**Escherichia coli 5'-methylthioadenosine/S-adenosylhomocysteine nucleosidase (mtnN)**

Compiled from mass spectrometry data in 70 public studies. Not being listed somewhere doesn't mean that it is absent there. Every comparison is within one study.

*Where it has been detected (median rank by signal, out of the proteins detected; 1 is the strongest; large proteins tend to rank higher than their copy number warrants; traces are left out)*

* cultured cells (Escherichia coli with Escherichia phage hildybeyeler) | #280 of 2400 (1 study)
* biofilm | #390 of 2100 (2 studies, 260 to 520)
* cultured cells | #430 of 1700 (61 studies, middle half 370 to 550)
* cultured cells (Escherichia coli with Piromyces finnis) | #420 of 1600 (1 study)
* cultured cells (Escherichia coli with Escherichia virus T7) | #560 of 2700 (1 study)
* adhered cells | #390 of 1000 (1 study)
* cultured cells (Escherichia coli with Eggerthella lenta) | #560 of 1300 (1 study)

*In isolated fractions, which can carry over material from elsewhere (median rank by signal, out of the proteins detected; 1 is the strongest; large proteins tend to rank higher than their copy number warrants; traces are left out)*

* cultured cells, soluble fraction | #290 of 2100 (1 study)
* cultured cells, 50S ribosomal subunits | #160 of 560 (1 study)
* culture medium (Escherichia phage lambda with Escherichia coli) | #360 of 1500 (1 study)
* cultured cells, insoluble fraction | #420 of 2000 (2 studies, 330 to 520)

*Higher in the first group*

* recA deletion vs wild type, both treated with ciprofloxacin, in Escherichia coli clinical isolate FI14 cultures in LB medium: 1.8x (n=6)

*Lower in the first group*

* periplasmic hGH production (DsbA signal peptide) vs empty vector, in Escherichia coli W3110 Δrha cells carrying a rhamnose-inducible expression vector, grown in LB: 2.6x (n=3)
* periplasmic hGH production (OmpA signal peptide) vs empty vector, in Escherichia coli W3110 Δrha cells carrying a rhamnose-inducible expression vector, grown in LB: 3.2x (n=3)

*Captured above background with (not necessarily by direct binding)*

* Resc4 pull-down vs column without bait, in soluble lysate of Escherichia coli on Ni-NTA columns: 3.5x (n=2)

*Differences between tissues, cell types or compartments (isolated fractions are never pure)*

* Tris/Triton X-100-soluble fraction vs Tris-soluble fraction, in Escherichia coli K-12 MG1655 cells grown in LB to early stationary phase: quantified only in Tris-soluble (n=3)